Proteins co-purifying with TAP-tagged Prp43 from budding yeast, compared with an untagged strain

Prp43 is a DEAH-box RNA helicase of Saccharomyces cerevisiae, known as DHX15 in humans. It releases the intron lariat at the end of pre-mRNA splicing and remodels pre-ribosomal RNA during ribosome assembly. Its ATPase is switched on by partner proteins that carry a G-patch, such as Ntr1 (Spp382), Pfa1 and Pxr1. Prp43 carrying a C-terminal TAP tag at its own gene locus was purified from yeast grown in rich glucose medium by successive IgG and calmodulin affinity steps, and the co-purifying proteins were compared with the same purification from an untagged BY4741 strain.

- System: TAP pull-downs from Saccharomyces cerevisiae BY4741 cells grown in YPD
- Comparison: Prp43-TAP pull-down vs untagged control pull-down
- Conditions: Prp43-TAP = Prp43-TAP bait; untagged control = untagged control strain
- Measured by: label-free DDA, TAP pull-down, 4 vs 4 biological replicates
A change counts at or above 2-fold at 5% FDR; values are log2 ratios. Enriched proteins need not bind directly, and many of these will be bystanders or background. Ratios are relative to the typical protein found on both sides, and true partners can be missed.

Of 971 proteins compared, 336 were enriched.

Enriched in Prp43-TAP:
Pre-mRNA-splicing factor ATP-dependent RNA helicase PRP43 (PRP43): +8.4, 4/4 agree; Large ribosomal subunit protein uL16m (MRPL16): +6.5, 4/4 agree; Large ribosomal subunit protein bL27m (MRP7): +6.1, 4/4 agree; Large ribosomal subunit protein eL43A (RPL43A): +5.6, 4/4 agree; Large ribosomal subunit protein eL31A (RPL31A): +5.5, 4/4 agree; Small ribosomal subunit protein uS14A (RPS29A): +5.5, 4/4 agree; Serine/threonine-protein kinase RIO2 (RIO2): +5.4, 4/4 agree; Small nuclear ribonucleoprotein-associated protein B (SMB1): +5.4, 4/4 agree; Large ribosomal subunit protein eL38 (RPL38): +5.3, 4/4 agree; Large ribosomal subunit protein uL24m (MRPL40): +5.1, 4/4 agree; Small ribosomal subunit protein eS30A (RPS30A): +5.0, 4/4 agree.
Large ribosomal subunit protein eL39 (RPL39): +4.9, 4/4 agree; Pre-mRNA-processing protein 45 (PRP45): +4.9, 4/4 agree; Ribosome assembly protein 4 (RSA4): +4.9, 4/4 agree; KRR1 small subunit processome component (KRR1): +4.8, 4/4 agree; Pre-mRNA-processing factor 19 (PRP19): +4.8, 4/4 agree; Large ribosomal subunit protein uL6m (MRPL6): +4.8, 4/4 agree; Large ribosomal subunit protein eL31B (RPL31B): +4.7, 4/4 agree; Large ribosomal subunit protein P2A (RPP2A): +4.7, 4/4 agree; Large ribosomal subunit protein bL17m (MRPL8): +4.7, 4/4 agree; Large ribosomal subunit protein P1A (RPP1A): +4.7, 4/4 agree; Large ribosomal subunit protein P1B (RPP1B): +4.7, 4/4 agree.
Small ribosomal subunit protein eS28B (RPS28B): +4.6, 4/4 agree; Protein KRI1 (KRI1): +4.6, 4/4 agree; Suppressor protein SRP40 (SRP40): +4.6, 4/4 agree; Small ribosomal subunit protein eS17A (RPS17A): +4.5, 4/4 agree; Large ribosomal subunit protein uL2m (RML2): +4.5, 4/4 agree; Nuclear polyadenylated RNA-binding protein NAB2 (NAB2): +4.4, 4/4 agree; Small ribosomal subunit protein eS25B (RPS25B): +4.4, 4/4 agree; rRNA-processing protein UTP23 (UTP23): +4.3, 4/4 agree; Small ribosomal subunit protein uS19 (RPS15): +4.3, 4/4 agree; Large ribosomal subunit protein eL36A (RPL36A): +4.3, 4/4 agree; Large ribosomal subunit protein mL46 (MRPL17): +4.3, 4/4 agree.
Large ribosomal subunit protein P2B (RPP2B): +4.3, 4/4 agree; Ubiquitin-ribosomal protein eS31 fusion protein (RPS31): +4.3, 4/4 agree; Small ribosomal subunit protein eS21B (RPS21B): +4.2, 4/4 agree; Small ribosomal subunit protein uS4m (NAM9): +4.2, 4/4 agree; Large ribosomal subunit protein uL4m (YML6): +4.2, 4/4 agree; Small ribosomal subunit protein bS1m (MRP51): +4.1, 4/4 agree; Small ribosomal subunit protein uS15 (RPS13): +4.0, 4/4 agree; Ribosome biogenesis protein ALB1 (ALB1): +4.0, 4/4 agree; Small ribosomal subunit protein uS9A (RPS16A): +4.0, 4/4 agree; Large ribosomal subunit protein eL37A (RPL37A): +3.9, 4/4 agree; Serine/arginine (SR)-type shuttling mRNA binding protein GBP2 (GBP2): +3.9, 4/4 agree.
Small ribosomal subunit protein uS13A (RPS18A): +3.9, 4/4 agree; Large ribosomal subunit protein mL57 (MRPL15): +3.8, 4/4 agree; Small ribosomal subunit protein eS24A (RPS24A): +3.8, 4/4 agree; Large ribosomal subunit protein eL21B (RPL21B): +3.7, 3/3 agree; Eukaryotic translation initiation factor 2A (YGR054W): +3.7, 4/4 agree; Inosine-5'-monophosphate dehydrogenase 4 (IMD4): +3.7, 4/4 agree; Small nuclear ribonucleoprotein Sm D2 (SMD2): +3.7, 4/4 agree; Small ribosomal subunit protein uS14B (RPS29B): +3.7, 4/4 agree; Small ribosomal subunit protein RACK1 (ASC1): +3.7, 4/4 agree; Small nuclear ribonucleoprotein F (SMX3): +3.6, 4/4 agree; Small ribosomal subunit protein eS27A (RPS27A): +3.6, 4/4 agree.
Small ribosomal subunit protein eS7A (RPS7A): +3.6, 4/4 agree; rRNA 2'-O-methyltransferase fibrillarin (NOP1): +3.6, 4/4 agree; Large ribosomal subunit protein uL2A (RPL2A): +3.6, 4/4 agree; Small ribosomal subunit protein eS19A (RPS19A): +3.6, 4/4 agree; Small ribosomal subunit protein eS10B (RPS10B): +3.6, 4/4 agree; Small ribosomal subunit protein eS12 (RPS12): +3.6, 4/4 agree; Small ribosomal subunit protein eS7B (RPS7B): +3.5, 4/4 agree; Choline-phosphate cytidylyltransferase (PCT1): +3.5, 4/4 agree; Large ribosomal subunit protein uL22A (RPL17A): +3.5, 4/4 agree; Deadenylation-dependent mRNA-decapping factor PAT1 (PAT1): +3.4, 4/4 agree; Small ribosomal subunit protein eS4A (RPS4A): +3.4, 4/4 agree.
Large ribosomal subunit protein eL42A (RPL42A): +3.4, 4/4 agree; Small ribosomal subunit protein eS1A (RPS1A): +3.4, 4/4 agree; Large ribosomal subunit protein uL4B (RPL4B): +3.4, 4/4 agree; Large ribosomal subunit protein mL49 (IMG2): +3.4, 4/4 agree; Small ribosomal subunit protein uS5 (RPS2): +3.4, 4/4 agree; Large ribosomal subunit protein uL14A (RPL23A): +3.4, 4/4 agree; Large ribosomal subunit protein uL22m (MRPL22): +3.4, 4/4 agree; Large ribosomal subunit protein eL32 (RPL32): +3.4, 4/4 agree; Translation machinery-associated protein 64 (TMA64): +3.3, 4/4 agree; Dimethyladenosine transferase (DIM1): +3.3, 4/4 agree; U3 small nucleolar ribonucleoprotein protein LCP5 (LCP5): +3.3, 4/4 agree.
Small ribosomal subunit protein eS1B (RPS1B): +3.3, 4/4 agree; Large ribosomal subunit protein uL29A (RPL35A): +3.3, 4/4 agree; U3 small nucleolar RNA-associated protein 11 (UTP11): +3.3, 4/4 agree; Large ribosomal subunit protein uL24A (RPL26A): +3.3, 4/4 agree; Nucleolar GTP-binding protein 2 (NOG2): +3.3, 4/4 agree; Inosine-5'-monophosphate dehydrogenase 2 (IMD2): +3.2, 4/4 agree; Serine/threonine-protein phosphatase 2B catalytic subunit A2 (CMP2): +3.2, 3/3 agree; Cytoplasmic 60S subunit biogenesis factor REH1 (REH1): +3.2, 4/4 agree; Eisosome protein SEG1 (SEG1): +3.2, 4/4 agree; Small ribosomal subunit protein uS3 (RPS3): +3.2, 4/4 agree; Small ribosomal subunit protein uS11B (RPS14B): +3.2, 4/4 agree.
Small ribosomal subunit protein eS6A (RPS6A): +3.1, 4/4 agree; Large ribosomal subunit protein uL11A (RPL12A): +3.1, 4/4 agree; NADH-cytochrome b5 reductase 1 (CBR1): +3.1, 4/4 agree; Ribosome biogenesis protein NSA2 (NSA2): +3.1, 4/4 agree; Nucleolar GTP-binding protein 1 (NOG1): +3.1, 4/4 agree; Large ribosomal subunit protein eL21A (RPL21A): +3.1, 4/4 agree; Small ribosomal subunit protein eS8A (RPS8A): +3.1, 4/4 agree; La protein homolog (LHP1): +3.1, 4/4 agree; Large ribosomal subunit protein uL24B (RPL26B): +3.0, 4/4 agree; Inosine-5'-monophosphate dehydrogenase 3 (IMD3): +3.0, 4/4 agree; 13 kDa ribonucleoprotein-associated protein (SNU13): +3.0, 4/4 agree.
Regulator of ribosome biosynthesis (RRS1): +3.0, 4/4 agree; Large ribosomal subunit protein uL22B (RPL17B): +3.0, 4/4 agree; Large ribosomal subunit protein eL36B (RPL36B): +3.0, 4/4 agree; Ribosome assembly factor MRT4 (MRT4): +3.0, 4/4 agree; Ribosome biogenesis protein RPF2 (RPF2): +3.0, 4/4 agree; Phosphatidylinositol 4,5-bisphosphate-binding protein SLM1 (SLM1): +3.0, 4/4 agree; Large ribosomal subunit protein eL34B (RPL34B): +2.9, 4/4 agree; Small ribosomal subunit protein uS4B (RPS9B): +2.9, 4/4 agree; Small ribosomal subunit protein uS7 (RPS5): +2.9, 4/4 agree; Small ribosomal subunit protein uS10 (RPS20): +2.9, 4/4 agree; Large ribosomal subunit protein uL4A (RPL4A): +2.9, 4/4 agree.
Large ribosomal subunit protein uL6A (RPL9A): +2.9, 4/4 agree; H/ACA ribonucleoprotein complex subunit NHP2 (NHP2): +2.9, 4/4 agree; Small ribosomal subunit protein uS17A (RPS11A): +2.9, 4/4 agree; Small ribosomal subunit protein uS8A (RPS22A): +2.8, 4/4 agree; RNA annealing protein YRA1 (YRA1): +2.8, 4/4 agree; eIF-2-alpha kinase activator GCN1 (GCN1): +2.8, 4/4 agree; Decapping nuclease RAI1 (RAI1): +2.8, 4/4 agree; Large ribosomal subunit protein uL3 (RPL3): +2.7, 4/4 agree; Bud site selection protein 20 (BUD20): +2.7, 4/4 agree; Protein NAM8 (NAM8): +2.7, 4/4 agree; Large subunit GTPase 1 (LSG1): +2.7, 4/4 agree.
20S-pre-rRNA D-site endonuclease NOB1 (NOB1): +2.7, 4/4 agree; Small ribosomal subunit protein uS4A (RPS9A): +2.7, 4/4 agree; Transcription initiation factor TFIID subunit 4 (TAF4): +2.7, 4/4 agree; LSM complex subunit LSM7 (LSM7): +2.7, 4/4 agree; Protein TMA108 (TMA108): +2.6, 2/2 agree; Large ribosomal subunit protein eL30 (RPL30): +2.6, 4/4 agree; Small ribosomal subunit protein uS9m (MRPS9): +2.6, 4/4 agree; Eukaryotic translation initiation factor 6 (TIF6): +2.6, 4/4 agree; Translation machinery-associated protein 16 (TMA16): +2.6, 4/4 agree; Histone H2A.1 (HTA1): +2.6, 4/4 agree; Protein phosphatase PP2A regulatory subunit B (CDC55): +2.6, 3/3 agree.
Protein SLF1 (SLF1): +2.6, 4/4 agree; Small ribosomal subunit protein eS26A (RPS26A): +2.5, 4/4 agree; ATP-dependent RNA helicase DBP9 (DBP9): +2.5, 4/4 agree; U2 snRNP component HSH155 (HSH155): +2.5, 4/4 agree; Large ribosomal subunit protein eL14B (RPL14B): +2.5, 4/4 agree; Pumilio homology domain family member 6 (PUF6): +2.5, 4/4 agree; Exocyst complex component EXO84 (EXO84): +2.5, 4/4 agree; Large ribosomal subunit protein eL18A (RPL18A): +2.5, 4/4 agree; Large ribosomal subunit protein uL15 (RPL28): +2.5, 4/4 agree; rRNA biogenesis protein RRP36 (RRP36): +2.5, 4/4 agree; Large ribosomal subunit protein uL23 (RPL25): +2.5, 4/4 agree.
Large ribosomal subunit protein uL1A (RPL1A): +2.4, 4/4 agree; DNA polymerase delta subunit 3 (POL32): +2.4, 3/3 agree; Replication factor C subunit 1 (RFC1): +2.4, 4/4 agree; Large ribosomal subunit protein eL27A (RPL27A): +2.4, 4/4 agree; Large ribosomal subunit protein uL16 (RPL10): +2.4, 4/4 agree; Small ribosomal subunit protein uS12A (RPS23A): +2.4, 4/4 agree; Nuclear GTP-binding protein NUG1 (NUG1): +2.4, 4/4 agree; Meiotic sister-chromatid recombination protein 3 (MSC3): +2.4, 4/4 agree; Ribosome biogenesis protein RLP24 (RLP24): +2.4, 4/4 agree; Large ribosomal subunit protein eL24B (RPL24B): +2.4, 4/4 agree; ATP-dependent RNA helicase MAK5 (MAK5): +2.4, 4/4 agree.
Large ribosomal subunit protein eL19A (RPL19A): +2.4, 4/4 agree; Protein BFR2 (BFR2): +2.3, 4/4 agree; rRNA processing protein RCL1 (RCL1): +2.3, 4/4 agree; Large ribosomal subunit protein uL10 (RPP0): +2.3, 4/4 agree; 5'-3' exoribonuclease 2 (RAT1): +2.3, 4/4 agree; Regulator of rDNA transcription protein 14 (RRT14): +2.3, 4/4 agree; External NADH-ubiquinone oxidoreductase 1, mitochondrial (NDE1): +2.3, 4/4 agree; Large ribosomal subunit protein uL5A (RPL11A): +2.3, 4/4 agree; Nucleoporin NUP60 (NUP60): +2.3, 4/4 agree; Large ribosomal subunit protein eL8A (RPL8A): +2.2, 4/4 agree; C-1-tetrahydrofolate synthase, mitochondrial (MIS1): +2.2, 4/4 agree.
Proteasome-interacting protein CIC1 (CIC1): +2.2, 4/4 agree; Large ribosomal subunit protein uL18 (RPL5): +2.2, 4/4 agree; SED5-binding protein 3 (SFB3): +2.2, 3/3 agree; Ribosome biogenesis protein NOP53 (NOP53): +2.2, 4/4 agree; ATP-dependent RNA helicase DBP2 (DBP2): +2.2, 4/4 agree; SAGA complex subunit SPT20 (SPT20): +2.2, 4/4 agree; Regulatory protein ADR1 (ADR1): +2.2, 3/3 agree; RNA cytidine acetyltransferase (KRE33): +2.2, 4/4 agree; Suppressor protein STM1 (STM1): +2.1, 4/4 agree; Antiviral helicase SKI2 (SKI2): +2.1, 4/4 agree; Large ribosomal subunit protein eL33B (RPL33B): +2.1, 4/4 agree.
Protein MAK16 (MAK16): +2.1, 3/3 agree; Nucleolar complex protein 2 (NOC2): +2.1, 4/4 agree; Transcriptional regulatory protein DOT6 (DOT6): +2.1, 4/4 agree; U3 small nucleolar RNA-associated protein 20 (UTP20): +2.1, 4/4 agree; Ribosome biogenesis protein RLP7 (RLP7): +2.1, 4/4 agree; Shuttling pre-60S factor ECM1 (ECM1): +2.1, 4/4 agree; HMG2-induced ER-remodeling protein 1 (HER1): +2.1, 4/4 agree; Large ribosomal subunit protein eL8B (RPL8B): +2.1, 4/4 agree; Mediator of RNA polymerase II transcription subunit 15 (GAL11): +2.1, 4/4 agree; ATP-dependent RNA helicase DBP8 (DBP8): +2.0, 4/4 agree; Large ribosomal subunit protein eL24A (RPL24A): +2.0, 4/4 agree.
Serine/arginine (SR)-type shuttling mRNA binding protein NPL3 (NPL3): +2.0, 4/4 agree; GLC7-interacting protein 3 (GIP3): +2.0, 4/4 agree; Large ribosomal subunit protein eL20A (RPL20A): +2.0, 4/4 agree; Large ribosomal subunit protein eL33A (RPL33A): +2.0, 4/4 agree; 1-phosphatidylinositol 3-phosphate 5-kinase FAB1 (FAB1): +2.0, 4/4 agree; Arrestin-related trafficking adapter 10 (ART10): +2.0, 4/4 agree; Histone H4 (HHF1): +1.9, 4/4 agree; UBP3-associated protein BRE5 (BRE5): +1.9, 4/4 agree; Large ribosomal subunit protein uL30A (RPL7A): +1.9, 4/4 agree; Small ribosomal subunit protein uS11A (RPS14A): +1.9, 4/4 agree; Ubiquitin fusion degradation protein 4 (UFD4): +1.9, 4/4 agree.
5'-3' exoribonuclease 1 (XRN1): +1.8, 4/4 agree; Histone-lysine N-methyltransferase, H3 lysine-36 specific (SET2): +1.8, 4/4 agree; Large ribosomal subunit protein eL6B (RPL6B): +1.8, 4/4 agree; Large ribosomal subunit protein eL6A (RPL6A): +1.8, 4/4 agree; Protein SSD1 (SSD1): +1.8, 4/4 agree; Serine/threonine-protein kinase STE20 (STE20): +1.8, 2/2 agree; Nucleolar protein 16 (NOP16): +1.8, 4/4 agree; Large ribosomal subunit protein eL15A (RPL15A): +1.8, 4/4 agree; mRNA export factor MEX67 (MEX67): +1.8, 4/4 agree; Pre-rRNA-processing protein PNO1 (PNO1): +1.8, 4/4 agree; Ribosome assembly protein 3 (RSA3): +1.7, 3/3 agree.
Large ribosomal subunit protein eL14A (RPL14A): +1.7, 4/4 agree; Nucleolar protein 56 (NOP56): +1.7, 4/4 agree; Elongator complex protein 3 (ELP3): +1.7, 4/4 agree; Phospholipase D1 (SPO14): +1.7, 4/4 agree; Ribosome quality control complex subunit 2 (RQC2): +1.7, 4/4 agree; Nucleolar protein 6 (NOP6): +1.7, 4/4 agree; Ribosomal RNA-processing protein 14 (RRP14): +1.7, 4/4 agree; ATP-dependent RNA helicase MSS116, mitochondrial (MSS116): +1.7, 4/4 agree; Long-chain-fatty-acid--CoA ligase 3 (FAA3): +1.6, 4/4 agree; GTPase-activating protein BEM2/IPL2 (BEM2): +1.6, 4/4 agree; Pre-mRNA-splicing factor RSE1 (RSE1): +1.6, 4/4 agree.
SET domain-containing protein 3 (SET3): +1.6, 3/3 agree; Nucleolar protein 12 (NOP12): +1.6, 4/4 agree; Ribosome biogenesis protein BMS1 (BMS1): +1.6, 4/4 agree; 27S pre-rRNA (guanosine(2922)-2'-O)-methyltransferase (SPB1): +1.6, 4/4 agree; 60S ribosomal export protein NMD3 (NMD3): +1.6, 4/4 agree; Ubiquitin carboxyl-terminal hydrolase 3 (UBP3): +1.6, 4/4 agree; Signal recognition particle subunit SEC65 (SEC65): +1.6, 3/3 agree; Serine hydroxymethyltransferase, mitochondrial (SHM1): +1.6, 4/4 agree; Catabolic L-serine/threonine dehydratase (CHA1): +1.6, 4/4 agree; Large ribosomal subunit protein uL13m (MRPL23): +1.6, 4/4 agree; Negative regulator of RAS-cAMP pathway (MKS1): +1.6, 4/4 agree.
WD repeat-containing protein JIP5 (JIP5): +1.5, 4/4 agree; Histone H2B.1 (HTB1): +1.5, 4/4 agree; Protein SOF1 (SOF1): +1.5, 4/4 agree; U1 small nuclear ribonucleoprotein component SNU71 (SNU71): +1.5, 4/4 agree; Ribosome biogenesis protein TSR1 (TSR1): +1.5, 4/4 agree; Large ribosomal subunit protein uL13A (RPL16A): +1.5, 4/4 agree; DnaJ-like chaperone JEM1 (JEM1): +1.5, 3/3 agree; Large ribosomal subunit protein uL13B (RPL16B): +1.5, 4/4 agree; 18S rRNA (guanine(1575)-N(7))-methyltransferase (BUD23): +1.5, 4/4 agree; Large ribosomal subunit protein eL13B (RPL13B): +1.4, 4/4 agree; rRNA-processing protein FCF2 (FCF2): +1.4, 4/4 agree.
ATP-dependent RNA helicase DBP10 (DBP10): +1.4, 4/4 agree; Myosin-5 (MYO5): +1.4, 4/4 agree; U3 small nucleolar RNA-associated protein 7 (UTP7): +1.4, 4/4 agree; tRNA pseudouridine(38/39) synthase (DEG1): +1.3, 3/3 agree; GTPase-activating protein SAC7 (SAC7): +1.3, 4/4 agree; ATP-dependent RNA helicase HAS1 (HAS1): +1.3, 4/4 agree; Signal recognition particle subunit SRP14 (SRP14): +1.3, 4/4 agree; Exosome complex exonuclease RRP6 (RRP6): +1.3, 4/4 agree; Pescadillo homolog (NOP7): +1.3, 4/4 agree; Nucleolar protein 13 (NOP13): +1.2, 4/4 agree; Nucleolar protein 58 (NOP58): +1.2, 4/4 agree.
Nucleoporin SEH1 (SEH1): +1.2, 4/4 agree; ATP-dependent RNA helicase DBP1 (DBP1): +1.2, 4/4 agree; Ribosomal RNA-processing protein 17 (RRP17): +1.1, 4/4 agree; RNA polymerase II transcriptional coactivator SUB1 (SUB1): +1.0, 4/4 agree; mRNA transport regulator MTR2 (MTR2): +1.0, 3/3 agree.

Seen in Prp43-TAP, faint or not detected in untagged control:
Protein PXR1 (PXR1): 4/4 replicates; Pre-mRNA-splicing factor SPP382 (SPP382): 4/4 replicates; Pre-mRNA-splicing factor CWC23 (CWC23): 4/4 replicates; Large ribosomal subunit protein uL30m (MRPL33): 4/4 replicates; Pre-mRNA-splicing factor NTR2 (NTR2): 4/4 replicates; Pre-mRNA-splicing factor SNU114 (SNU114): 4/4 replicates; Large ribosomal subunit protein mL44 (MRPL3): 4/4 replicates; Large ribosomal subunit protein bL28m (MRPL24): 4/4 replicates; Large ribosomal subunit protein mL60 (MRPL31): 4/4 replicates.
Large ribosomal subunit protein uL15m (MRPL10): 4/4 replicates; Large ribosomal subunit protein uL29m (MRPL4): 4/4 replicates; Large ribosomal subunit protein uL5m (MRPL7): 4/4 replicates; Large ribosomal subunit protein bL19m (IMG1): 4/4 replicates; Large ribosomal subunit protein uL3m (MRPL9): 4/4 replicates; Large ribosomal subunit protein mL41 (MRPL27): 4/4 replicates; Large ribosomal subunit protein uL1m (MRPL1): 4/4 replicates; Large ribosomal subunit protein bL21m (MRPL49): 4/4 replicates; Major capsid protein (gag): 4/4 replicates.
Large ribosomal subunit protein mL38 (MRPL35): 4/4 replicates; Large ribosomal subunit protein mL40 (MRPL28): 4/4 replicates; Small nuclear ribonucleoprotein Sm D3 (SMD3): 4/4 replicates; Large ribosomal subunit protein mL59 (MRPL25): 4/4 replicates; Small ribosomal subunit protein uS12m (MRPS12): 4/4 replicates; Pre-mRNA-splicing factor SYF1 (SYF1): 4/4 replicates; Transcription initiation factor IIE subunit beta (TFA2): 4/4 replicates; Translation initiation factor RLI1 (RLI1): 4/4 replicates; Small ribosomal subunit protein mS45 (MRPS35): 4/4 replicates.
Splicing factor YJU2 (YJU2): 4/4 replicates; Pre-mRNA-splicing factor SLT11 (ECM2): 4/4 replicates; Large ribosomal subunit protein mL67 (MHR1): 4/4 replicates; Pre-mRNA-processing factor 17 (CDC40): 4/4 replicates; Pre-mRNA-splicing factor CWC2 (CWC2): 4/4 replicates; Pre-mRNA-splicing factor ISY1 (ISY1): 4/4 replicates; Small ribosomal subunit protein uS17m (MRPS17): 4/4 replicates; Protein PBP4 (PBP4): 4/4 replicates; ATP-dependent RNA helicase ROK1 (ROK1): 4/4 replicates.
Large ribosomal subunit protein bL32m (MRPL32): 4/4 replicates; Pre-mRNA-splicing factor BUD31 (BUD31): 4/4 replicates; Large ribosomal subunit protein uL14m (MRPL38): 4/4 replicates; Pre-mRNA-splicing factor CWC15 (CWC15): 4/4 replicates; Nucleolar pre-ribosomal-associated protein 1 (URB1): 4/4 replicates; Large ribosomal subunit protein bL31m (MRPL36): 4/4 replicates; Chromatin structure-remodeling complex subunit RSC2 (RSC2): 4/4 replicates; Serine/threonine-protein kinase KIN2 (KIN2): 4/4 replicates; Signal recognition particle subunit SRP21 (SRP21): 4/4 replicates.
Protein LSO2 (LSO2): 4/4 replicates; Small ribosomal subunit protein uS3m (VAR1): 4/4 replicates; Nonsense-mediated mRNA decay factor EBS1 (EBS1): 4/4 replicates; Protein disulfide-isomerase MPD1 (MPD1): 4/4 replicates; Probable DNA-binding protein SNT1 (SNT1): 4/4 replicates; Multisubstrate pseudouridine synthase 7 (PUS7): 4/4 replicates; Small ribosomal subunit protein uS7m (RSM7): 4/4 replicates; Protein kinase C-like 1 (PKC1): 4/4 replicates; Small ribosomal subunit protein uS5m (MRPS5): 4/4 replicates.
Ribosomal RNA-processing protein 7 (RRP7): 4/4 replicates; Required for respiratory growth protein 9, mitochondrial (RRG9): 4/4 replicates; Large ribosomal subunit protein bL34m (YDR115W): 4/4 replicates; Phenylalanine--tRNA ligase beta subunit (FRS1): 4/4 replicates; DASH complex subunit DUO1 (DUO1): 4/4 replicates; Target of rapamycin complex 1 subunit TCO89 (TCO89): 4/4 replicates; Replication factor C subunit 4 (RFC4): 4/4 replicates; RNA-binding protein NAB6 (NAB6): 4/4 replicates; Pre-mRNA-splicing factor NTC20 (NTC20): 4/4 replicates.
ARS-binding factor 2, mitochondrial (ABF2): 4/4 replicates; Small ribosomal subunit protein uS11m (MRPS18): 4/4 replicates; Small ribosomal subunit protein uS2m (MRP4): 4/4 replicates; Tyrosyl-DNA phosphodiesterase 1 (TDP1): 4/4 replicates; ATP-dependent helicase NAM7 (NAM7): 4/4 replicates; Mediator of RNA polymerase II transcription subunit 5 (NUT1): 4/4 replicates; Uncharacterized protein YNL050C (YNL050C): 4/4 replicates; SAGA complex/transcription factor TFIID complex subunit TAF9 (TAF9): 4/4 replicates; Respiration factor 2 (RSF2): 4/4 replicates.
Ribose-phosphate pyrophosphokinase 1 (PRS1): 4/4 replicates; Zinc finger protein MSN4 (MSN4): 4/4 replicates; BEM1-interacting protein 1 (BOI1): 4/4 replicates; Kinesin-like protein CIN8 (CIN8): 4/4 replicates; RHO1 GDP-GTP exchange protein 2 (ROM2): 4/4 replicates; Transcriptional regulatory protein UME6 (UME6): 4/4 replicates.

The G-patch activators Pxr1 and Spp382 (Ntr1), together with Ntr2, were detected only with the bait. Spliceosome components (Prp19, Prp45, Snu114, Isy1, Cwc23, Smb1) and ribosome assembly factors (Rio2, Rsa4, Krr1, Kri1, Bms1, Nop7) were also enriched, matching the helicase's two known roles. Many cytoplasmic and mitochondrial ribosomal proteins co-purify as well; some of these may come from pre-ribosomal particles and some may be nonspecific binding, which is common in affinity purifications.